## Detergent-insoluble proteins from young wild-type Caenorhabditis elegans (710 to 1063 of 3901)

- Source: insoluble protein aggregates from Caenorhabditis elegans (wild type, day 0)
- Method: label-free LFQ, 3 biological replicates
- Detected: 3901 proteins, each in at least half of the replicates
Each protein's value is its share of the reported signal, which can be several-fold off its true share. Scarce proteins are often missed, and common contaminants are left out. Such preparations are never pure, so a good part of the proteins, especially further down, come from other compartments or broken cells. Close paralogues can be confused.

710. sptl-1, Serine palmitoyltransferase 1 [P91079] — 210 ppm
711. gfat-2, glutamine--fructose-6-phosphate transaminase (isomerizing) [Q19699] — 210 ppm
712. asp-1, Aspartic protease 1 [G5EEI4] — 210 ppm
713. CELE_T07D3.9, HotDog ACOT-type domain-containing protein [H2L0J4] — 210 ppm
714. asb-1, ATP synthase F(0) complex subunit B1, mitochondrial [Q20053] — 210 ppm
715. rme-8, J domain-containing protein [O62178] — 210 ppm
716. tank-1, Poly [ADP-ribose] polymerase tankyrase [Q9TXQ1] — 210 ppm
717. sec-23, Protein transport protein SEC23 [Q9U2Z1] — 210 ppm
718. gfm-1, Elongation factor G, mitochondrial [Q9XV52] — 210 ppm
719. let-721, Electron transfer flavoprotein-ubiquinone oxidoreductase, mitochondrial [Q11190] — 210 ppm
720. pcn-1, Proliferating cell nuclear antigen [O02115] — 210 ppm
721. gpx-2, Glutathione peroxidase 2 [O62327] — 200 ppm
722. CELE_VF13D12L.3, Malate dehydrogenase [G5EDW8] — 200 ppm
723. F26H9.5, Probable phosphoserine aminotransferase [P91856] — 200 ppm
724. CELE_T04A8.7, 1,4-alpha-glucan branching enzyme [Q22137] — 200 ppm
725. CELE_F55F8.2, ATP-dependent RNA helicase [P91340] — 200 ppm
726. emb-4, Intron-binding protein aquarius [Q9U1Q7] — 200 ppm
727. mmaa-1, Methylmalonic aciduria type A homolog, mitochondrial [Q22111] — 200 ppm
728. grd-5, Ground-like domain-containing protein [O16462] — 200 ppm
729. adsl-1, Adenylosuccinate lyase [Q21774] — 200 ppm
730. mcm-6, DNA replication licensing factor mcm-6 [P34647] — 200 ppm
731. xpo-2, Exportin-2 [Q965V4] — 200 ppm
732. mcm-4, DNA replication licensing factor mcm-4 [Q95XQ8] — 200 ppm
733. gst-7, Probable glutathione S-transferase 7 [P91253] — 200 ppm
734. alx-1, Apoptosis-linked gene 2-interacting protein X 1 [P34552] — 200 ppm
735. arf-1, ADP-ribosylation factor 1-like 2 [Q10943] — 200 ppm
736. ech-5, Enoyl-CoA hydratase, mitochondrial [O45106] — 200 ppm
737. wah-1, Pyr_redox_2 domain-containing protein [Q9U229] — 200 ppm
738. gln-6, glutamine synthetase [O02225] — 200 ppm
739. prps-1, ribose-phosphate diphosphokinase [Q6AHR3] — 200 ppm
740. acs-19, Acetyl-coenzyme A synthetase [Q65ZB8] — 200 ppm
741. frm-1, Moesin/ezrin/radixin homolog 1 [G5EEP9] — 200 ppm
742. CELE_F48E8.3, fumarate reductase (NADH) [Q09567] — 200 ppm
743. htz-1, Histone H2A.V [Q27511] — 200 ppm
744. emb-8, NADPH--cytochrome P450 reductase [Q09590] — 200 ppm
745. his-74, Histone H3.3-like type 2 [Q27532] — 200 ppm
746. mrpl-37, Large ribosomal subunit protein mL37 [O18199] — 190 ppm
747. maph-1.1, Microtubule-associated protein homolog maph-1.1 [P91859] — 190 ppm
748. dpy-18, Prolyl 4-hydroxylase subunit alpha-1 [Q10576] — 190 ppm
749. CELE_F53F4.11, Ribosomal L1 domain-containing protein [Q20720] — 190 ppm
750. mrps-5, Small ribosomal subunit protein uS5m [Q93425] — 190 ppm
751. gale-1, UDP-glucose 4-epimerase [Q564Q1] — 190 ppm
752. lbp-2, Fatty acid-binding protein homolog 2 [Q20224] — 190 ppm
753. tomm-70, Mitochondrial import receptor subunit tomm-70 [Q02335] — 190 ppm
754. rpn-12, 26S proteasome non-ATPase regulatory subunit 8 [Q23449] — 190 ppm
755. mup-4, Transmembrane matrix receptor MUP-4 [Q21281] — 190 ppm
756. alp-1, PDZ and LIM domain protein Zasp [G5EEL1] — 190 ppm
757. CELE_T07C4.3, ANK_REP_REGION domain-containing protein [Q9U376] — 190 ppm
758. vha-2, V-type proton ATPase 16 kDa proteolipid subunit c 3 [C0HLB4] — 190 ppm
759. mce-1, Methylmalonyl-CoA epimerase, mitochondrial [G5EEG4] — 190 ppm
760. usp-5, Ubiquitin carboxyl-terminal hydrolase [P91502] — 190 ppm
761. ifg-1, MIF4G domain-containing protein [B5BM23] — 190 ppm
762. C02D5.4, Glutathione S-transferase omega [D7SFI3] — 190 ppm
763. tin-44, Probable mitochondrial import inner membrane translocase subunit tin-44 [O02161] — 190 ppm
764. eif-2A, Eukaryotic translation initiation factor 2A [Q19052] — 190 ppm
765. cdk-1, Cyclin-dependent kinase 1 [P34556] — 190 ppm
766. acox-1.1, Acyl-coenzyme A oxidase acox-1.1 [O62140] — 190 ppm
767. rho-1, Ras-like GTP-binding protein rhoA [Q22038] — 190 ppm
768. gspd-1, Glucose-6-phosphate 1-dehydrogenase [Q27464] — 190 ppm
769. C32D5.8, protein-disulfide reductase [Q09489] — 190 ppm
770. CELE_F21H7.5, Major sperm protein [O45386] — 190 ppm
771. mrpl-44, Large ribosomal subunit protein mL44 [P34384] — 190 ppm
772. fecl-1, FErroChelatase-Like [G5EBW5] — 190 ppm
773. wars-1, Tryptophan--tRNA ligase, cytoplasmic [G5EDY2] — 190 ppm
774. mpc-2, Probable mitochondrial pyruvate carrier 2 [O01578] — 180 ppm
775. inos-1, Inositol-3-phosphate synthase [G5ED01] — 180 ppm
776. xdh-1, xanthine dehydrogenase [O17892] — 180 ppm
777. imph-1, K Homology domain-containing protein [Q21605] — 180 ppm
778. ifd-2, Intermediate filament protein ifd-2 [Q19782] — 180 ppm
779. unc-108, Ras-related protein Rab-2 [O01577] — 180 ppm
780. hum-5, Myosin IA [G5ECZ0] — 180 ppm
781. CELE_ZK1055.7, Protein F37C4.5 [O76449] — 180 ppm
782. cpg-1, Chondroitin proteoglycan 1 [Q17802] — 180 ppm
783. rpn-11, 26S proteasome non-ATPase regulatory subunit 14 [O76577] — 180 ppm
784. ndua-5, Probable NADH dehydrogenase [ubiquinone] 1 alpha subcomplex subunit 5 [Q18359] — 180 ppm
785. btf-1, BTAF (TBP-associated factor) homolog [G5EF07] — 180 ppm
786. sod-1, Superoxide dismutase [Cu-Zn] [P34697] — 180 ppm
787. ndub-5, NADH dehydrogenase [ubiquinone] 1 beta subcomplex subunit 5, mitochondrial [H2KYV1] — 180 ppm
788. eif-3.K, Eukaryotic translation initiation factor 3 subunit K [Q9XUP3] — 180 ppm
789. dhs-24, Retinol dehydrogenase 13 [Q9U1Y6] — 180 ppm
790. ZK1073.1, Uncharacterized protein ZK1073.1 [O02485] — 180 ppm
791. ecps-1, Proteasome component Ecm29 N-terminal domain-containing protein [Q18983] — 180 ppm
792. nduc-2, NADH dehydrogenase [ubiquinone] 1 subunit C2 [Q9BL33] — 180 ppm
793. npp-3, Nuclear Pore complex Protein [Q21436] — 180 ppm
794. mcm-2, DNA helicase [Q9XXI9] — 170 ppm
795. garr-1, Probable H/ACA ribonucleoprotein complex subunit 1-like protein [Q9TYK1] — 170 ppm
796. CELE_W01A11.1, Epoxide hydrolase [Q23068] — 170 ppm
797. pmp-5, ABC transporter domain-containing protein [H2L034] — 170 ppm
798. nuo-3, NADH dehydrogenase [ubiquinone] 1 alpha subcomplex subunit 6 [O18236] — 170 ppm
799. adah-1, adenosine deaminase [H2KYI5] — 170 ppm
800. dhs-9, Dehydrogenase/reductase SDR family member 1 [Q9N538] — 170 ppm
801. usp-14, Ubiquitin carboxyl-terminal hydrolase 14 [Q17361] — 170 ppm
802. drp-1, Dynamin-1-like protein drp-1 [Q8WQC9] — 170 ppm
803. unc-60, Actin-depolymerizing factor 2, isoform c [Q07749] — 170 ppm
804. ccdc-47, PAT complex subunit CCDC47 [Q23382] — 170 ppm
805. pqn-52, DUF1080 domain-containing protein [G4SL51] — 170 ppm
806. ndub-3, NADH dehydrogenase [ubiquinone] 1 beta subcomplex subunit 3 [Q18095] — 170 ppm
807. sft-4, Surfeit locus protein 4 homolog [Q18864] — 170 ppm
808. vha-19, V-type proton ATPase subunit S1 [Q9TYW1] — 170 ppm
809. hxk-2, Hexokinase [Q9XU15] — 170 ppm
810. hsp-25, SHSP domain-containing protein [Q86GU1] — 170 ppm
811. adr-1, A-to-I RNA editing regulator adr-1 [Q9U3D6] — 170 ppm
812. toe-1, HEAT repeat-containing protein 1 homolog [Q23495] — 170 ppm
813. aipl-1, Anaphase-promoting complex subunit 4-like WD40 domain-containing protein [O17939] — 170 ppm
814. lonp-1, Lon protease homolog, mitochondrial [O44952] — 170 ppm
815. plk-1, Serine/threonine-protein kinase plk-1 [P34331] — 170 ppm
816. snr-3, Probable small nuclear ribonucleoprotein Sm D1 [Q10013] — 170 ppm
817. perm-4, PERMeable eggshell [O44144] — 170 ppm
818. CELE_F32D8.12, D-lactate dehydrogenase (cytochrome) [Q7JLJ0] — 170 ppm
819. eif-3.G, Eukaryotic translation initiation factor 3 subunit G [Q19706] — 170 ppm
820. nsun-2, tRNA (cytosine(34)-C(5))-methyltransferase [Q9BL15] — 170 ppm
821. CELE_Y71H2AM.11, Peptidase M20 dimerisation domain-containing protein [Q9BL46] — 170 ppm
822. hrpf-1, RRM domain-containing protein [Q9BIB7] — 170 ppm
823. cyn-1, Peptidyl-prolyl cis-trans isomerase 1 [P52009] — 170 ppm
824. C16A3.5, NADH dehydrogenase [ubiquinone] 1 beta subcomplex subunit 9 [Q18036] — 170 ppm
825. sup-46, RRM domain-containing protein [Q9XVS2] — 170 ppm
826. mua-6, Intermediate filament protein ifa-2 [O02365] — 170 ppm
827. gsk-3, Glycogen synthase kinase-3 [Q9U2Q9] — 170 ppm
828. unc-45, UNC-45 [G5EG62] — 170 ppm
829. kin-2, cAMP-dependent protein kinase regulatory subunit [P30625] — 170 ppm
830. mct-3, Major facilitator superfamily (MFS) profile domain-containing protein [Q93896] — 170 ppm
831. haly-1, Histidine ammonia-lyase [Q20502] — 160 ppm
832. cee-1, Conserved Edge Expressed protein [Q19824] — 160 ppm
833. mtrr-1, Methionine synthase reductase [Q17574] — 160 ppm
834. dnj-12, DNaJ domain (Prokaryotic heat shock protein) [O45502] — 160 ppm
835. pbs-4, Proteasome subunit beta type-2 [P91477] — 160 ppm
836. lfi-1, Rootletin-like coiled-coil domain-containing protein [H2L0I3] — 160 ppm
837. srpa-72, Signal recognition particle subunit SRP72 [P91240] — 160 ppm
838. tbg-1, Tubulin gamma chain [P34475] — 160 ppm
839. alh-7, Succinate-semialdehyde dehydrogenase, mitochondrial [O02266] — 160 ppm
840. rpa-1, Probable replication factor A 73 kDa subunit [Q19537] — 160 ppm
841. dnj-13, DnaJ homolog subfamily B member 13 [Q20774] — 160 ppm
842. ZK686.3, Probable dolichyl-diphosphooligosaccharide--protein glycosyltransferase subunit 3 [P34669] — 160 ppm
843. atln-1, GB1/RHD3-type G domain-containing protein [Q9BMU4] — 160 ppm
844. CELE_F21D5.7, Signal recognition particle 54 kDa protein [G5EE80] — 160 ppm
845. xpo-7, Exportin-7 [Q18476] — 160 ppm
846. eelo-2, Peptidase M3A/M3B catalytic domain-containing protein [O62512] — 160 ppm
847. gcs-1, Glutamate--cysteine ligase [Q20117] — 160 ppm
848. C18B2.5, G domain-containing protein [Q18076] — 160 ppm
849. daf-41, Co-chaperone protein daf-41 [Q23280] — 160 ppm
850. cox-6A, Cytochrome c oxidase subunit 6A, mitochondrial [Q20779] — 160 ppm
851. gld-1, Female germline-specific tumor suppressor gld-1 [Q17339] — 160 ppm
852. zyg-9, Zygote defective protein 9 [G5EEM5] — 160 ppm
853. nfs-1, cysteine desulfurase [O61741] — 160 ppm
854. dnj-19, DNaJ domain (Prokaryotic heat shock protein) [O16303] — 160 ppm
855. ltah-1.1, Aminopeptidase ltah-1.1 [G5EFT4] — 160 ppm
856. metl-13, Methyltransferase domain-containing protein [Q17539] — 160 ppm
857. haf-9, ABC-type antigen peptide transporter [O44897] — 150 ppm
858. hil-5, Histone H1.5 [O01833] — 150 ppm
859. C36A4.4, Probable UDP-N-acetylglucosamine pyrophosphorylase [Q18493] — 150 ppm
860. haf-4, ABC-type antigen peptide transporter [V6CLE7] — 150 ppm
861. pab-2, Polyadenylate-binding protein [Q19579] — 150 ppm
862. pat-2, Integrin alpha pat-2 [P34446] — 150 ppm
863. CELE_R04F11.2, ATP synthase F(0) complex subunit e, mitochondrial [Q21732] — 150 ppm
864. abts-1, Anion exchange protein [G5EC65] — 150 ppm
865. pqn-27, MIF4G domain-containing protein [H2L2J6] — 150 ppm
866. ZK512.2, Probable ATP-dependent RNA helicase DDX55 homolog [P34640] — 150 ppm
867. eif-6, Eukaryotic translation initiation factor 6 [O62106] — 150 ppm
868. ostd-1, Dolichyl-diphosphooligosaccharide--protein glycosyltransferase subunit 2 [P91390] — 150 ppm
869. far-2, Fatty-acid and retinol-binding protein 2 [P34383] — 150 ppm
870. fat-4, Delta(5) fatty acid desaturase fat-4 [G5EG11] — 150 ppm
871. idh-2, Isocitrate dehydrogenase [O17643] — 150 ppm
872. CELE_F36A2.7, Cytochrome c oxidase subunit 4 [P90860] — 150 ppm
873. asna-1, ATPase asna-1 [P30632] — 150 ppm
874. F38B2.4, Adenylate kinase isoenzyme 1 [Q20140] — 150 ppm
875. arrd-25, Arrestin C-terminal-like domain-containing protein [Q17624] — 150 ppm
876. lec-9, Galectin [G5EC10] — 150 ppm
877. nra-2, Nicalin [A5JYX8] — 150 ppm
878. C30G12.2, DeHydrogenases, Short chain [Q09486] — 150 ppm
879. pgp-2, ABC-type xenobiotic transporter [G5EDF9] — 150 ppm
880. msra-1, peptide-methionine (S)-S-oxide reductase [O02089] — 150 ppm
881. T26C12.1, 2-hydroxyacyl-CoA lyase 2 [O61856] — 150 ppm
882. pfkb-1.1, 6-phosphofructo-2-kinase domain-containing protein [Q9N590] — 150 ppm
883. rps-29, Small ribosomal subunit protein uS14 [P90983] — 150 ppm
884. trap-1, Translocon-associated protein subunit alpha [Q95XT5] — 150 ppm
885. bub-3, Mitotic checkpoint protein bub-3 [Q9XWH0] — 150 ppm
886. CELE_W09C5.1, Ribosome biogenesis protein NSA2 homolog [G5EFH0] — 150 ppm
887. gst-27, glutathione transferase [Q9NAB3] — 150 ppm
888. apa-2, AP-2 complex subunit alpha [Q22601] — 150 ppm
889. ife-1, Eukaryotic translation initiation factor 4E-1 [O45551] — 150 ppm
890. tomm-40, Mitochondrial import receptor subunit TOM40 homolog [Q18090] — 150 ppm
891. cul-1, Cullin-1 [Q17389] — 150 ppm
892. CELE_R05H5.3, protein-disulfide reductase [Q21763] — 150 ppm
893. nduf-5, NADH dehydrogenase [ubiquinone] iron-sulfur protein 5 [Q9N3D9] — 150 ppm
894. rsp-2, Probable splicing factor, arginine/serine-rich 2 [Q23120] — 150 ppm
895. grd-13, GRounDhog (Hedgehog-like family) [Q7Z2A9] — 150 ppm
896. hgo-1, Homogentisate 1,2-dioxygenase [Q9Y041] — 150 ppm
897. npp-6, NUP160 middle TPR domain-containing protein [P91350] — 150 ppm
898. cope-1, Coatomer subunit epsilon [O62246] — 150 ppm
899. ctsa-2, Carboxypeptidase [Q94269] — 150 ppm
900. ltah-1.2, Peptidase M1 leukotriene A4 hydrolase/aminopeptidase C-terminal domain-containing protein [O44183] — 150 ppm
901. let-630, Small ribosomal subunit protein mS39 [Q9N584] — 150 ppm
902. acox-1.2, Acyl-coenzyme A oxidase acox-1.2 [O62137] — 150 ppm
903. cpt-1, carnitine O-palmitoyltransferase [Q9U2F2] — 140 ppm
904. pptr-1, Serine/threonine-protein phosphatase 2A regulatory subunit pptr-1 [O18178] — 140 ppm
905. acs-14, 4-coumarate--CoA ligase [Q19339] — 140 ppm
906. mrps-27, Ig-like domain-containing protein [G5ECC9] — 140 ppm
907. nex-3, Annexin [Q27473] — 140 ppm
908. ifa-1, Intermediate filament protein ifa-1 [P90901] — 140 ppm
909. cisd-1, Iron-binding zinc finger CDGSH type domain-containing protein [Q5FC71] — 140 ppm
910. lin-40, DIOX_N domain-containing protein [O61907] — 140 ppm
911. umps-1, Uridine 5'-monophosphate synthase [G5EDZ2] — 140 ppm
912. cisd-3.2, Iron-binding zinc finger CDGSH type domain-containing protein [Q9BKQ9] — 140 ppm
913. cbl-1, plant cystathionine gamma-synthase [O02215] — 140 ppm
914. acs-2, Medium-chain acyl-CoA ligase ACSF2, mitochondrial [O18693] — 140 ppm
915. rpc-1, DNA-directed RNA polymerase [Q18566] — 140 ppm
916. nola-3, Putative H/ACA ribonucleoprotein complex subunit 3 [Q9XVR8] — 140 ppm
917. ppm-2, Probable protein phosphatase 2C T23F11.1 [P49596] — 140 ppm
918. twf-2, Twinfilin [Q20173] — 140 ppm
919. CELE_K07C5.2, NADP-dependent oxidoreductase domain-containing protein [Q21274] — 140 ppm
920. mct-6, Major facilitator superfamily (MFS) profile domain-containing protein [O17328] — 140 ppm
921. dlc-1, Dynein light chain 1, cytoplasmic [Q22799] — 140 ppm
922. gst-4, Glutathione S-transferase 4 [Q21355] — 140 ppm
923. npp-13, Nuclear pore protein [Q9BKT9] — 140 ppm
924. aagr-4, Glycoside hydrolase family 31 N-terminal domain-containing protein [O17352] — 140 ppm
925. aprt-1, Adenine phosphoribosyltransferase [P91455] — 140 ppm
926. cysl-1, Cysteine synthase 1 [Q93244] — 140 ppm
927. imb-1, Importin N-terminal domain-containing protein [Q9BIB8] — 140 ppm
928. sdha-2, Succinate dehydrogenase [ubiquinone] flavoprotein subunit, mitochondrial [O44954] — 140 ppm
929. marb-1, Isochorismatase domain-containing protein 1 [Q20062] — 140 ppm
930. goa-1, Guanine nucleotide-binding protein G(o) subunit alpha [P51875] — 140 ppm
931. dhs-12, NAD(P)-binding protein [G5EG13] — 140 ppm
932. best-14, Bestrophin homolog 14 [Q19978] — 140 ppm
933. lpd-6, Brix domain-containing protein [O44991] — 140 ppm
934. ruvb-2, RuvB-like 2 [Q9GZH2] — 140 ppm
935. CELE_Y39G8B.1, NADP-dependent oxidoreductase domain-containing protein [Q9NAI5] — 140 ppm
936. ppm-1.A, Protein phosphatase ppm-1.A [Q19775] — 140 ppm
937. immt-2, MICOS complex subunit MIC60-2 [Q9XXN2] — 140 ppm
938. skpo-1, Peroxidase skpo-1 [Q20616] — 140 ppm
939. B0379.1, Uncharacterized protein [Q9XU45] — 140 ppm
940. F09B12.3, Putative phospholipase B-like 2 [O62146] — 140 ppm
941. utp-20, DRIM domain-containing protein [Q19545] — 140 ppm
942. mrps-18C, Large ribosomal subunit protein uL3m [P49404] — 140 ppm
943. ama-1, DNA-directed RNA polymerase II subunit RPB1 [P16356] — 140 ppm
944. Q9TYY8, Ubiquitin carboxyl-terminal hydrolase — 140 ppm
945. ech-7, Probable enoyl-CoA hydratase, mitochondrial [Q9NEZ8] — 140 ppm
946. dhs-3, Protein dhs-3 [A5JYX5] — 140 ppm
947. mrps-22, Mitochondrial Ribosomal Protein, Small [Q9U3Q0] — 140 ppm
948. ucr-11, Cytochrome b-c1 complex subunit 10 [Q8MXI1] — 140 ppm
949. rab-7, Ras-related protein Rab-7a [Q23146] — 140 ppm
950. Y48B6A.1, Ribosome biogenesis protein BOP1 homolog [Q9U2A9] — 130 ppm
951. mrps-30, Mitochondrial Ribosomal Protein, Small [O61818] — 130 ppm
952. ruvb-1, RuvB-like 1 [O17607] — 130 ppm
953. tmem-120, Transmembrane protein 120 homolog [O76687] — 130 ppm
954. mma-1, Leucine-rich PPR motif-containing protein, mitochondrial [Q17974] — 130 ppm
955. cyc-2.1, Cytochrome c 2.1 [P19974] — 130 ppm
956. CELE_R13H4.2, Uncharacterized protein [A5Z2W3] — 130 ppm
957. clp-1, Calpain clp-1 [P34308] — 130 ppm
958. F54D5.7, Probable glutaryl-CoA dehydrogenase, mitochondrial [Q20772] — 130 ppm
959. lrp-1, Low-density lipoprotein receptor-related protein [Q04833] — 130 ppm
960. CELE_F35G12.12, 26S proteasome non-ATPase regulatory subunit 5 [Q20058] — 130 ppm
961. ugt-62, UDP-glucuronosyltransferase [Q21603] — 130 ppm
962. ttll-12, Tubulin--tyrosine ligase-like protein 12 [Q09512] — 130 ppm
963. CELE_M57.2, Geranylgeranyl transferase type-2 subunit alpha [Q9TYY0] — 130 ppm
964. pyk-2, Pyruvate kinase [D3YT37] — 130 ppm
965. him-4, Ig-like domain-containing protein [A0A4V0IK01] — 130 ppm
966. rpl-37.2, Large ribosomal subunit protein eL37 [P49622] — 130 ppm
967. cox-5A, Cytochrome c oxidase subunit 5A, mitochondrial [P55954] — 130 ppm
968. cbs-1, Cystathionine beta-synthase cbs-1 [G5EFH8] — 130 ppm
969. ddx-19, RNA helicase [Q22308] — 130 ppm
970. sftb-1, Splicing factor 3B subunit 1 domain-containing protein [G5EEQ8] — 130 ppm
971. mec-12, Tubulin alpha-3 chain [P91910] — 130 ppm
972. prdh-1, Proline dehydrogenase 1, mitochondrial [O45228] — 130 ppm
973. nid-1, Nidogen [C7FZU4] — 130 ppm
974. paic-1, Probable multifunctional protein ADE2 [Q10457] — 130 ppm
975. spcs-3, Signal peptidase complex subunit 3 [P34525] — 130 ppm
976. hrpu-2, RRM domain-containing protein [G4SPY0] — 130 ppm
977. aqp-7, Aquaporin-9 [Q21473] — 130 ppm
978. unc-32, V-type proton ATPase 116 kDa subunit a 1 [P30628] — 130 ppm
979. vps-4, vesicle-fusing ATPase [Q9BL83] — 130 ppm
980. dnj-29, J domain-containing protein [Q9U1V9] — 130 ppm
981. let-754, Adenylate kinase [P34346] — 130 ppm
982. CELE_Y46E12BL.2, Ribosomal RNA-processing protein 12-like conserved domain-containing protein [Q965N8] — 130 ppm
983. ssb-1, Lupus La protein [O01806] — 130 ppm
984. eif-3.H, Eukaryotic translation initiation factor 3 subunit H [O01974] — 130 ppm
985. CELE_F49C12.7, CHK kinase-like domain-containing protein [Q27GQ5] — 130 ppm
986. lcmt-1, Leucine carboxyl methyltransferase 1 [P46554] — 130 ppm
987. CELE_K04C2.2, DNA polymerase V [Q21210] — 130 ppm
988. spt-16, FACT complex subunit spt-16 [Q9N5R9] — 130 ppm
989. acox-1.5, Probable acyl-coenzyme A oxidase acox-1.5 [P34355] — 120 ppm
990. ife-3, Eukaryotic translation initiation factor 4E-3 [O61955] — 120 ppm
991. C01B10.11, DUF7596 domain-containing protein [Q3Y3Z9] — 120 ppm
992. npp-10, Nuclear pore complex protein Nup98-Nup96 [G5EEH9] — 120 ppm
993. csn-3, COP9 signalosome complex subunit 3 [Q9N425] — 120 ppm
994. CELE_Y54E2A.4, Activating signal cointegrator 1 complex subunit 3 [Q9XWI1] — 120 ppm
995. hrpk-1, Heterogeneous nuclear ribonucleoprotein K homolog [P91277] — 120 ppm
996. unc-18, Acetylcholine regulator unc-18 [P34815] — 120 ppm
997. C14B9.2, Probable protein disulfide-isomerase A4 [P34329] — 120 ppm
998. ubr-4, UBR-type domain-containing protein [A0A0S4XR36] — 120 ppm
999. decr-1.1, Uncharacterized oxidoreductase F53C11.3 [Q93761] — 120 ppm
1000. agxt-1, Serine--pyruvate aminotransferase [Q94055] — 120 ppm
1001. C11D2.7, PUA domain-containing protein [Q8MXH7] — 120 ppm
1002. CELE_T24H7.2, Hypoxia up-regulated protein 1 [Q22758] — 120 ppm
1003. ubxn-6, UBX domain-containing protein 6 [Q8WTJ4] — 120 ppm
1004. CELE_T05H10.1, Ubiquitin carboxyl-terminal hydrolase [Q22240] — 120 ppm
1005. CELE_ZC247.1, 63 kDa sperm flagellar membrane protein [G5EBP5] — 120 ppm
1006. ubh-4, Ubiquitin carboxyl-terminal hydrolase ubh-4 [Q09444] — 120 ppm
1007. acs-1, Medium-chain acyl-CoA ligase ACSF2, mitochondrial [Q9UAV8] — 120 ppm
1008. ugt-22, UDP-glucuronosyltransferase [Q9U3Q6] — 120 ppm
1009. C29F7.3, UMP-CMP kinase 1 [O17622] — 120 ppm
1010. lmn-1, Lamin-1 [Q21443] — 120 ppm
1011. pqn-53, Prion-like-(Q/N-rich)-domain-bearing protein [Q21793] — 120 ppm
1012. arx-4, Probable actin-related protein 2/3 complex subunit 2 [Q8WTM6] — 120 ppm
1013. plst-1, Calponin-homology (CH) domain-containing protein [U4PMA7] — 120 ppm
1014. ZK1307.1, Uncharacterized protein ZK1307.1 [Q09359] — 120 ppm
1015. 4D656, Endoplasmic reticulum transmembrane protein [G5EBI0] — 120 ppm
1016. acs-11, Fatty Acid CoA Synthetase family [Q20264] — 120 ppm
1017. ctl-2, Peroxisomal catalase 1 [Q27487] — 120 ppm
1018. slc-25a18.1, Mitochondrial glutamate carrier 1 [Q93540] — 120 ppm
1019. Y37D8A.2, Putative phospholipase B-like 1 [Q9XWV2] — 120 ppm
1020. mrps-9, Small ribosomal subunit protein uS9m [P34388] — 120 ppm
1021. idhg-2, Isocitrate dehydrogenase [Q95YD8] — 120 ppm
1022. rml-4, dTDP-D-glucose 4,6-dehydratase [Q17556] — 120 ppm
1023. rsp-1, Probable splicing factor, arginine/serine-rich 1 [Q23121] — 120 ppm
1024. top-1, DNA topoisomerase 1 [O17966] — 120 ppm
1025. wago-4, Argonaute protein wago-4 [O62275] — 120 ppm
1026. eat-3, Dynamin-like GTPase OPA1, mitochondrial [Q18965] — 120 ppm
1027. ttn-1, Titin homolog [G4SLH0] — 110 ppm
1028. rpb-2, DNA-directed RNA polymerase II subunit RPB2 [Q10578] — 110 ppm
1029. rsks-1, Ribosomal protein S6 kinase beta [Q9NAH6] — 110 ppm
1030. fzo-1, Transmembrane GTPase fzo-1 [Q23424] — 110 ppm
1031. K07E1.1, Probable inactive acireductone dioxygenase 2 [Q09407] — 110 ppm
1032. plin-1, Perilipin-1 homolog [A8WHP8] — 110 ppm
1033. air-1, Aurora kinase [G5EDL3] — 110 ppm
1034. emc-1, ER membrane protein complex subunit 1 [H2L0C0] — 110 ppm
1035. Y54E10A.10, Ribosome production factor 2 homolog [Q9N3F0] — 110 ppm
1036. nkat-3, Kynurenine--oxoglutarate transaminase [Q5FC69] — 110 ppm
1037. CELE_F57C2.5, Strictosidine synthase conserved region domain-containing protein [O62265] — 110 ppm
1038. rnr-2, Ribonucleoside-diphosphate reductase small chain [P42170] — 110 ppm
1039. ndua-8, NADH dehydrogenase [ubiquinone] 1 alpha subcomplex subunit 8 [Q9BL03] — 110 ppm
1040. upp-1, Uridine and thymidine phosphorylase [Q23588] — 110 ppm
1041. CELE_T02H6.11, Cytochrome b-c1 complex subunit 7 [Q9N5E4] — 110 ppm
1042. npp-22, Nucleoporin ndc-1 [Q8I4N3] — 110 ppm
1043. mrpl-15, Large ribosomal subunit protein uL15m [Q9BPN6] — 110 ppm
1044. kdp-1, KASH (Klarsicht/ANC-1/Syne Homology) Domain Protein [Q95PZ1] — 110 ppm
1045. atp-4, ATP synthase-coupling factor 6, mitochondrial [O16517] — 110 ppm
1046. K02D10.1, Putative NipSnap protein K02D10.1 [P34492] — 110 ppm
1047. immt-1, MICOS complex subunit MIC60-1 [Q22505] — 110 ppm
1048. eps-8, SH3 domain-containing protein [O18250] — 110 ppm
1049. rpn-13, Proteasomal ubiquitin receptor ADRM1 homolog [Q09289] — 110 ppm
1050. F23B12.7, Uncharacterized protein F23B12.7 [Q19753] — 110 ppm
1051. cri-3, Conserved regulator of innate immunity protein 3 [Q21018] — 110 ppm
1052. Y54E10A.11, E3 ubiquitin-protein ligase listerin [Q65XX2] — 110 ppm
1053. acds-10, Acyl-CoA dehydrogenase family member 11 [O01590] — 110 ppm
1054. trap-3, Translocon-associated protein subunit gamma [Q95XS1] — 110 ppm
1055. pmp-2, Peroxisomal Membrane Protein related [Q18598] — 110 ppm
1056. CELE_R53.5, Peroxiredoxin-like 2A [Q22020] — 110 ppm
1057. CELE_F22B8.7, MOSC domain-containing protein [O45394] — 110 ppm
1058. cth-1, cystathionine gamma-lyase [O45391] — 110 ppm
1059. arx-1, Actin-related protein 3 [Q9N4I0] — 110 ppm
1060. CELE_W04G3.5, Ribose-phosphate pyrophosphokinase N-terminal domain-containing protein [Q23166] — 110 ppm
1061. ech-4, Delta(3),Delta(2)-enoyl-CoA isomerase [Q09603] — 110 ppm
1062. vpr-1, Major sperm protein [O44782] — 110 ppm
1063. mvk-1, GHMP kinase C-terminal domain-containing protein [Q9N4Z7] — 110 ppm